Title: Bifunctional chorismate mutase/prephenate dehydratase (pheA), Pseudomonas aeruginosa [Q9HZ67]

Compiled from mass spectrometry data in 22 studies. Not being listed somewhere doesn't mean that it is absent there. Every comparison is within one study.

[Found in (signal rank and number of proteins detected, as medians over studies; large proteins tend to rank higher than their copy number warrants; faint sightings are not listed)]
  cultured cells (Pseudomonas aeruginosa with Pseudomonas phage phiKZ)  rank 440 of 3000 (2 studies, 440 to 450)
  cultured cells  rank 600 of 2700 (17 studies, middle half 510 to 730)
  cultured cells (Pseudomonas aeruginosa with Pseudomonas phage WCHPA-P1)  rank 860 of 3400 (1 study)
  intracellular in epithelial cells (Pseudomonas aeruginosa with Homo sapiens)  rank 1200 of 4200 (1 study)

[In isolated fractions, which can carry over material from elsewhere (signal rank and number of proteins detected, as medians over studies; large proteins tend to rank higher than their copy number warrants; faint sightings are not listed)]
  cultured cells, soluble fraction  rank 580 of 2200 (1 study)
  cultured cells, membranes  rank 820 of 3600 (1 study)

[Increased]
  nutrient-replete growth vs 48 h nitrogen starvation [Pseudomonas aeruginosa UCBPP-PA14 cells in MOPS minimal medium]: 1.7× (n=4)

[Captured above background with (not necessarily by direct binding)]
  heme probe IW39 vs DMSO, cells grown in minimal medium [probe-labelled, biotin-enriched proteins from Pseudomonas aeruginosa PAO1 cells]: 2.4× (n=4)